**Slc25a24 Mitochondrial adenyl nucleotide antiporter SLC25A24, Rattus norvegicus**

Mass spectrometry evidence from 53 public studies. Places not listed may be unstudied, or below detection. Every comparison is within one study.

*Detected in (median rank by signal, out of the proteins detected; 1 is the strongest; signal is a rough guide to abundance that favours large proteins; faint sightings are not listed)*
- Sertoli cells; no. 200 of 4400 (1 study)
- NR8383 cells; no. 370 of 6000 (1 study)
- blood; no. 190 of 1400 (1 study)
- biotube graft; no. 330 of 1600 (1 study)
- cultured neuronal cells; no. 750 of 6300 (1 study)
- glomerulus; no. 750 of 6200 (1 study)
- R28 cells; no. 640 of 4200 (1 study)
- bone marrow mesenchymal stromal cells; no. 860 of 7300 (1 study)
- prostate; no. 810 of 3900 (1 study)
- cardiomyocyte-neuron co-culture; no. 700 of 2500 (1 study)
- PC12 cells; no. 840 of 3600 (1 study)
- neurointermediate lobe of pituitary; no. 1300 of 7400 (2 studies, 1200 to 1400)
- colon; no. 670 of 1800 (1 study)
- C6 cells; no. 480 of 770 (1 study)
- INS-1 cells; no. 1300 of 5000 (1 study)
- atrial cardiomyocytes; no. 1300 of 4400 (1 study)
- INS-1E cells; no. 1600 of 6300 (2 studies, 1500 to 1600)
- cochlea; no. 1000 of 2000 (1 study)
- lung; no. 2100 of 7600 (2 studies, 840 to 3400)
- primitive heart tube; no. 2000 of 7100 (1 study)
- thymus; no. 1500 of 3800 (1 study)
- cardiomyocytes; no. 1500 of 4000 (3 studies, 1200 to 2000)
- kidney tubules; no. 2000 of 5900 (1 study)
- heart; no. 2100 of 6400 (3 studies, 1300 to 2300)
- RCS cells; no. 1600 of 3400 (1 study)
- frontal cortex; no. 2200 of 6700 (1 study)
- hippocampus; no. 2300 of 6800 (4 studies, 1500 to 3500)
- right atrium; no. 2100 of 5700 (1 study)
- heart primordium; no. 2400 of 7200 (1 study)
- nucleus accumbens; no. 2200 of 5900 (2 studies, 1700 to 2700)
- ovary; no. 1400 of 2400 (1 study)
- left atrium; no. 2200 of 5600 (1 study)
- spermatocytes; no. 2000 of 4300 (1 study)
- trigeminal ganglion; no. 2100 of 4800 (1 study)
- kidney; no. 2800 of 7300 (3 studies, 2400 to 3300)
- spermatids; no. 2100 of 4200 (1 study)
- cardiac fibroblasts; no. 1700 of 2800 (1 study)
- submandibular gland; no. 2300 of 4700 (1 study)
- astrocytes; no. 2200 of 3700 (1 study)
- cerebellar white matter; no. 2700 of 4900 (1 study)
- left ventricle; no. 2800 of 5400 (1 study)
- heart left ventricle; no. 2400 of 3600 (2 studies, 2200 to 2600)
- medial prefrontal cortex; no. 2700 of 4500 (1 study)
- right ventricle; no. 3000 of 5300 (1 study)
- spinal cord; no. 4000 of 6700 (2 studies, 4000 to 4100)
- cerebellum molecular layer; no. 3600 of 5100 (1 study)

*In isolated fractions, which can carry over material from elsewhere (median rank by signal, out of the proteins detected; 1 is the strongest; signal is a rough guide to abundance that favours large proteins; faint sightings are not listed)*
- INS-1E cells, membranes; no. 810 of 9300 (1 study)
- L6 myoblasts, membranes; no. 680 of 6200 (1 study)
- right ventricle, mitochondria; no. 460 of 2500 (1 study)
- INS-1E cells, nucleus; no. 1200 of 9300 (1 study)
- frontal cortex, synaptosomes; no. 1500 of 6700 (1 study)

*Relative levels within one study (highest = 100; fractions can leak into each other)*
- right atrium 100, left atrium 88, left ventricle 53, right ventricle 47
- kidney 100, lung 50
- angiotumoroids 100, microvascular fragment spheroids 46, tumor cell spheroids 40
- fractions of INS-1E cells: membranes 100, nucleus 74, whole 41

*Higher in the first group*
- angiotumoroid (tumor cells plus microvascular fragments) vs tumor cell spheroid, in angiotumoroids of primary rat breast tumor cells co-cultured with adipose-derived microvascular fragments in low-attachment culture vs spheroids of primary rat breast tumor cells grown in low-attachment culture: 2.2-fold (n=4)
- angiotumoroid (tumor cells plus microvascular fragments) vs microvascular fragment spheroid, in angiotumoroids of primary rat breast tumor cells co-cultured with adipose-derived microvascular fragments in low-attachment culture vs spheroids of rat adipose-derived microvascular fragments grown in low-attachment culture: 2.2-fold (n=4)
- Tbx18 transduction vs GFP transduction, in neonatal rat ventricular myocytes in culture: 1.5-fold (n=5)

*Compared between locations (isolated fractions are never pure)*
- C6 glioma cells vs astrocytes, in Rattus norvegicus: quantified only in C6 glioma (n=11)
- membrane fraction vs total lysate, in Rattus norvegicus INS-1E cells: 1.8-fold higher (n=3)
- nucleus vs total lysate, in Rattus norvegicus INS-1E cells: 1.7-fold higher (n=3)
- tubules vs glomeruli, after ex vivo perifusion, in Rattus norvegicus: 5.5-fold lower (n=3)
- left atrium vs left ventricle, in heart tissue of rats: 1.7-fold higher (n=3)
- lung vs kidney, in Rattus norvegicus: 2.2-fold lower (n=4)
- right atrium vs right ventricle, in heart tissue of rats: 2.1-fold higher (n=3)